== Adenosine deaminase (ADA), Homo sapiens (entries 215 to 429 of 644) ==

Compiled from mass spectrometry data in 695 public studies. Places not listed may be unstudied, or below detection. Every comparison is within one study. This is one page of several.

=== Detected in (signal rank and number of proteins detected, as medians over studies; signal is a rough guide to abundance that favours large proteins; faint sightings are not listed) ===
- blood neutrophils — no. 1800 of 4000 (7 studies, 860 to 2100)
- N/TERT keratinocytes — no. 2000 of 4700 (1 study)
- bile duct — no. 2000 of 4600 (1 study)
- stratum corneum — no. 1700 of 3500 (1 study)
- skin fibroblasts — no. 2000 of 4500 (6 studies, 550 to 3100)
- tonsil — no. 2100 of 5000 (1 study)
- A549-ACE2 cells — no. 2200 of 5700 (3 studies, 1600 to 3500)
- Tig120 fibroblasts — no. 1700 of 3500 (1 study)
- lung tumor — no. 2200 of 5700 (4 studies, 2100 to 3800)
- MOLM-13 cells — no. 2100 of 4800 (4 studies, 800 to 3400)
- LS180 cells — no. 3100 of 11000 (1 study)
- A549-ACE2 cells (Homo sapiens with Severe acute respiratory syndrome-related coronavirus) — no. 2300 of 5700 (1 study)
- LGG275 astrocytoma cells — no. 2200 of 5300 (1 study)
- skin organoid epidermis — no. 2600 of 7100 (1 study)
- glioblastoma cells — no. 2500 of 6800 (4 studies, 870 to 4400)
- OECM-1 cells — no. 2500 of 6700 (1 study)
- OCI cells — no. 1700 of 2900 (1 study)
- SNU-C5 cells (Homo sapiens with Escherichia coli) — no. 3000 of 9100 (1 study)
- adipocytes — no. 1700 of 3000 (1 study)
- myotubes — no. 2200 of 4800 (1 study)
- MD55A3 cells — no. 2800 of 7700 (1 study)
- myocardium — no. 2500 of 6000 (1 study)
- Kasumi-1 cells — no. 2200 of 4500 (3 studies, 1400 to 3100)
- MRC-5 cells — no. 2500 of 5900 (1 study)
- muscle-tendon tissue — no. 1800 of 3000 (1 study)
- MRC-5 cells (Homo sapiens with Simian adenovirus Y25 with Severe acute respiratory syndrome coronavirus 2) — no. 2500 of 5900 (1 study)
- colorectal tumor — no. 3200 of 10000 (1 study)
- SET-2 cells — no. 2500 of 5900 (1 study)
- mature monocyte-derived dendritic cells (Homo sapiens with human herpesvirus 2) — no. 2000 of 3800 (1 study)
- blastocyst — no. 2500 of 5800 (1 study)
- SNU-C5 cells — no. 2900 of 8000 (1 study)
- low-grade serous ovarian carcinoma cell lines — no. 2400 of 5500 (1 study)
- SaOS-2 cells — no. 2700 of 7000 (1 study)
- 2-cell embryo — no. 2600 of 6100 (1 study)
- gingival fibroblasts (Homo sapiens with Human alphaherpesvirus 1) — no. 2400 of 5200 (1 study)
- pancreatic tumor — no. 3000 of 8200 (2 studies, 2900 to 3000)
- left atrium — no. 2400 of 5300 (1 study)
- skin mast cells — no. 1800 of 2900 (1 study)
- subcutaneous adipose tissue — no. 2300 of 4800 (2 studies, 2100 to 2500)
- head and neck squamous cell carcinoma tumor — no. 3200 of 9200 (1 study)
- breast tumor — no. 2500 of 5800 (2 studies, 2400 to 2700)
- Huh7 cells (Homo sapiens with Severe acute respiratory syndrome coronavirus 2) — no. 2200 of 4200 (1 study)
- U2OS cells — no. 2700 of 6500 (12 studies, middle half 2200 to 3300)
- granulosa cells — no. 2300 of 4600 (3 studies, 2200 to 3400)
- left ventricle myocardium — no. 1700 of 2700 (1 study)
- astrocytes (Homo sapiens with Severe acute respiratory syndrome coronavirus 2) — no. 2500 of 5600 (1 study)
- hippocampus — no. 2200 of 4100 (1 study)
- LNCaP cells — no. 2800 of 6400 (4 studies, 2300 to 4600)
- OV81.2 cells — no. 2900 of 7200 (1 study)
- astrocytes — no. 2600 of 5600 (1 study)
- iPS cells — no. 2900 of 7100 (2 studies, 2600 to 3300)
- A549 cells (Homo sapiens with Influenza B virus) — no. 2500 of 5300 (1 study)
- OCI-AML3 cells — no. 2500 of 5200 (2 studies, 2200 to 2800)
- MDA-MB-468 cells — no. 3300 of 8800 (2 studies, 3100 to 3500)
- mitral valve — no. 1900 of 3000 (1 study)
- lung — no. 3000 of 7300 (4 studies, 250 to 3400)
- MIA PaCa-2 cells — no. 2800 of 6100 (7 studies, 2200 to 4700)
- umbilical vein endothelial cells — no. 2700 of 5600 (4 studies, 1200 to 4200)
- lung microvascular endothelial cells — no. 2400 of 4600 (1 study)
- SW480 cells — no. 3100 of 7400 (6 studies, 2600 to 4600)
- adipose tissue mast cells — no. 2000 of 3000 (1 study)
- NCI-H23 cells — no. 2800 of 6100 (2 studies, 1300 to 4300)
- iPSC-derived endothelial cells — no. 2900 of 6700 (1 study)
- olfactory neuroepithelial cells — no. 1900 of 2900 (1 study)
- MDA-MB-415 cells — no. 2300 of 4000 (1 study)
- dermal microvascular endothelial cells — no. 2900 of 6700 (2 studies, 2500 to 3300)
- HCC1937 cells — no. 2300 of 4100 (1 study)
- GAMG cells — no. 3000 of 7000 (2 studies, 1700 to 4300)
- neural progenitor cells — no. 2900 of 6500 (4 studies, 1400 to 3200)
- embryonic stem cells — no. 3400 of 9000 (3 studies, 3400 to 3600)
- luminal progenitor cells — no. 2800 of 5800 (1 study)
- lung adenocarcinoma cells — no. 3100 of 7100 (2 studies, 1400 to 4700)
- KURAMOCHI cells — no. 2600 of 5100 (1 study)
- astrocytes (Homo sapiens with Human immunodeficiency virus 1 with Severe acute respiratory syndrome coronavirus 2) — no. 2700 of 5600 (1 study)
- stem cell-derived islets — no. 2500 of 4700 (1 study)
- low-density neutrophils — no. 2100 of 3200 (1 study)
- A549 cells (Homo sapiens with Severe acute respiratory syndrome coronavirus 2) — no. 2500 of 4500 (3 studies, 980 to 2500)
- BT-549 cells — no. 3200 of 7500 (1 study)
- colon submucosa/wall — no. 2000 of 3000 (1 study)
- Caco-2 cells (Homo sapiens with Severe acute respiratory syndrome coronavirus 2) — no. 2900 of 6100 (2 studies, 2100 to 3700)
- QBI-293 cells — no. 3100 of 7000 (1 study)
- NCI-H1650 cells — no. 2100 of 3300 (1 study)
- A549 cells (Homo sapiens with Human adenovirus C serotype 5) — no. 2800 of 5600 (1 study)
- iPSC-derived astrocytes — no. 3100 of 6900 (3 studies, 720 to 4500)
- organotypic epidermis — no. 3000 of 6700 (1 study)
- cardiac microtissue — no. 2100 of 3300 (1 study)
- ileum — no. 2200 of 3500 (1 study)
- SK-HEP-1 cells — no. 2200 of 3600 (1 study)
- HMC3 cells — no. 3400 of 8100 (2 studies, 1700 to 5000)
- left ventricle — no. 2900 of 6200 (3 studies, 2300 to 3200)
- renal proximal tubular epithelial cells — no. 3200 of 7500 (1 study)
- JHOC-5 cells — no. 3100 of 6900 (2 studies, 2900 to 3300)
- thoracic aorta — no. 3100 of 6800 (1 study)
- myoblasts — no. 2200 of 3400 (1 study)
- liver — no. 2800 of 5400 (8 studies, middle half 2600 to 3100)
- SW480 and SW620 cells — no. 2300 of 3700 (1 study)
- germinal vesicle oocytes — no. 3000 of 6000 (1 study)
- white matter — no. 3200 of 6900 (1 study)
- renal proximal tubular epithelial cells (Homo sapiens with BK polyomavirus) — no. 3300 of 7500 (1 study)
- melanoma — no. 3300 of 7400 (2 studies, 2400 to 4200)
- ovarian tumor — no. 3300 of 7300 (3 studies, 2400 to 3500)
- Capan-2 cells — no. 2700 of 4900 (1 study)
- iPSC-derived neural cells — no. 3500 of 8300 (1 study)
- anterior lens capsule — no. 2900 of 5500 (1 study)
- induced pluripotent stem cells — no. 3400 of 7700 (12 studies, middle half 2800 to 4300)
- lymphoma cell lines — no. 3700 of 9100 (1 study)
- K562 cells — no. 3400 of 7500 (10 studies, middle half 2200 to 4600)
- HPAF-II cells — no. 2700 of 4900 (1 study)
- myoblasts (Homo sapiens with Zika virus) — no. 2200 of 3300 (1 study)
- SK-MEL-2 cells — no. 3500 of 8000 (1 study)
- OVCAR-3 cells — no. 3700 of 8700 (2 studies, 2800 to 4500)
- SK-OV-3 cells — no. 2800 of 4900 (2 studies, 2600 to 2900)
- colorectal cancer organoids — no. 3200 of 6400 (1 study)
- pancreatic cancer cells — no. 3300 of 7000 (2 studies)
- mesenchymal stem cells — no. 3300 of 6900 (2 studies, 3200 to 3400)
- OCI-AML2 cells — no. 2900 of 5200 (2 studies, 2400 to 3400)
- BT-20 cells — no. 3100 of 6000 (2 studies, 2300 to 3900)
- bone marrow mesenchymal stromal cells — no. 2800 of 4800 (2 studies, 2400 to 3200)
- A549-hACE2 cells — no. 3300 of 6700 (1 study)
- brain microvascular endothelial cells — no. 3200 of 6500 (2 studies, 2700 to 3800)
- A375 cells — no. 3400 of 7200 (4 studies, 2500 to 4800)
- intermediate monocytes — no. 2600 of 4100 (1 study)
- HMEC-1 cells — no. 2300 of 3300 (1 study)
- HCT116 cells — no. 3300 of 6700 (16 studies, middle half 2800 to 4000)
- oral squamous cell carcinoma — no. 2700 of 4600 (1 study)
- HEK293T cells (Homo sapiens with Severe acute respiratory syndrome coronavirus 2) — no. 2900 of 5200 (1 study)
- HepG2 cells — no. 3700 of 8400 (4 studies, 2100 to 4400)
- pancreatic stellate cells — no. 2700 of 4200 (1 study)
- skin — no. 2500 of 3700 (5 studies, 600 to 3300)
- testis — no. 3100 of 5700 (1 study)
- A549-hACE2 cells (Homo sapiens with Severe acute respiratory syndrome coronavirus 2) — no. 3400 of 6700 (1 study)
- fibroblasts — no. 3600 of 7300 (3 studies, 1100 to 5300)
- THP-1 cells — no. 3300 of 6200 (6 studies, 2100 to 4100)
- iPSC-derived midbrain dopaminergic neurons — no. 3500 of 6800 (2 studies, 2700 to 4200)
- AsPC-1 cells — no. 3500 of 6700 (1 study)
- induced neurons — no. 3700 of 7600 (3 studies, 3400 to 6600)
- MM6 cells — no. 3300 of 5900 (1 study)
- breast — no. 3500 of 6600 (2 studies, 2900 to 4100)
- HEK293 cells — no. 3600 of 7200 (19 studies, middle half 3000 to 4600)
- HEK293T cells — no. 3600 of 7200 (18 studies, middle half 3100 to 4100)
- A673 cells — no. 3400 of 6300 (1 study)
- RKO cells — no. 3700 of 7300 (3 studies, 2100 to 4500)
- SNU-423 cells — no. 3500 of 6600 (1 study)
- EGI-1 cells — no. 3300 of 5800 (1 study)
- Caco-2 cells — no. 3600 of 6800 (3 studies, 1700 to 3700)
- urinary bladder — no. 3000 of 4600 (1 study)
- LX-2 cells — no. 3700 of 7300 (2 studies, 3500 to 4000)
- ERα-CALUX cells — no. 3000 of 4700 (1 study)
- cancer-associated fibroblasts — no. 3600 of 6700 (2 studies, 3000 to 4200)
- dermal lymphatic endothelial cells — no. 3000 of 4600 (1 study)
- skull bone marrow — no. 2900 of 4300 (1 study)
- Burkitt lymphoma tumor — no. 3100 of 4900 (1 study)
- HEK293A cells — no. 2900 of 4400 (1 study)
- SK-N-SH cells (Homo sapiens with Severe acute respiratory syndrome coronavirus 2) — no. 3000 of 4600 (1 study)
- MEG-01 cells — no. 3800 of 7300 (2 studies, 3500 to 4100)
- Mono-Mac-6 cells — no. 3500 of 6000 (1 study)
- MCF10A cells — no. 3800 of 7400 (3 studies, 3400 to 4300)
- LM3 cells — no. 3200 of 5300 (1 study)
- cerebral cortex — no. 3400 of 5600 (3 studies, 3300 to 3600)
- HAP1 cells — no. 3800 of 7100 (8 studies, middle half 2600 to 4500)
- double-positive cells — no. 3400 of 5800 (1 study)
- enteroids — no. 3600 of 6300 (1 study)
- liver metastasis — no. 3800 of 7000 (1 study)
- SH-SY5Y cells — no. 4200 of 8400 (9 studies, middle half 3800 to 5100)
- colon mucosa — no. 3000 of 4200 (1 study)
- osteosarcoma cells — no. 3800 of 7100 (1 study)
- HBEC3-KT cells — no. 3100 of 4600 (1 study)
- frontal cortex — no. 3400 of 5500 (2 studies, 2300 to 4500)
- A2780 cells — no. 3900 of 7300 (1 study)
- trophectoderm-like cells — no. 4300 of 8600 (1 study)
- K029A cells — no. 3800 of 6600 (1 study)
- cholangiocytes — no. 4000 of 7500 (1 study)
- cerebral organoids — no. 3800 of 6800 (5 studies, 2500 to 4300)
- HEK293 Flp-In cells — no. 4300 of 8400 (1 study)
- cortical organoids — no. 3500 of 5400 (2 studies, 3000 to 4000)
- hESC-derived organoids — no. 4000 of 7200 (1 study)
- JeKo-1 cells — no. 3600 of 5500 (1 study)
- DKFZ-BT40 cells — no. 3600 of 5600 (1 study)
- PC-3 cells — no. 4200 of 7500 (5 studies, 2500 to 5100)
- WM239A cells — no. 4100 of 7200 (1 study)
- midbrain organoids — no. 3800 of 6300 (1 study)
- pancreatic stroma — no. 3500 of 5300 (1 study)
- LNCaP AI cells — no. 4000 of 6700 (1 study)
- NCI-H1975 cells — no. 4300 of 7900 (1 study)
- ARPE-19 cells — no. 4400 of 8300 (1 study)
- AGS cells — no. 3900 of 6400 (2 studies, 3500 to 4300)
- GP2d cells — no. 4000 of 6700 (1 study)
- BJ-5ta cells — no. 3900 of 6400 (1 study)
- HT-29 cells — no. 4200 of 7500 (1 study)
- neurons — no. 3700 of 5800 (1 study)
- pancreatic neuroendocrine neoplasm — no. 4100 of 7000 (1 study)
- neural stem cells — no. 4500 of 8400 (2 studies)
- differentiated neural progenitor cells — no. 3800 of 5900 (1 study)
- DLD-1 cells — no. 4500 of 8100 (2 studies, 3600 to 5400)
- Calu-3 cells (Homo sapiens with Severe acute respiratory syndrome coronavirus 2) — no. 4300 of 7400 (1 study)
- iPSC-derived dopaminergic neurons — no. 4700 of 8800 (1 study)
- prefrontal cortex — no. 4600 of 8500 (1 study)
- SK-MEL-147 cells — no. 4500 of 8000 (1 study)
- prostate cancer cells — no. 4600 of 8400 (2 studies, 4100 to 5100)
- intestinal epithelial cell monolayers — no. 3700 of 5500 (1 study)
- pelvis bone marrow — no. 3700 of 5500 (1 study)
- pancreas — no. 3700 of 5500 (2 studies, 3100 to 4400)
- MDA-MB-231 cells — no. 4200 of 6800 (6 studies, 1000 to 5300)
- adrenal gland — no. 4200 of 6900 (2 studies, 3700 to 4700)
- iPSC-derived cardiomyocytes — no. 4100 of 6500 (3 studies, 1900 to 4800)
- iPSC-derived neuronal cells — no. 4500 of 7600 (1 study)
- Hep3B2.1-7 cells — no. 4200 of 6600 (1 study)
- THP-1 macrophages — no. 3800 of 5600 (4 studies, 2700 to 4700)
- Huh7 cells — no. 4700 of 8200 (5 studies, 1200 to 5900)
- MelJuSo cells — no. 4300 of 6700 (1 study)
- KCNR cells — no. 4900 of 8700 (1 study)
- tumor — no. 4100 of 6200 (1 study)
- ovarian clear cell carcinoma cells — no. 4100 of 6100 (1 study)
- DAOY cells — no. 4400 of 7000 (1 study)
- hepatic stellate cells — no. 4200 of 6400 (1 study)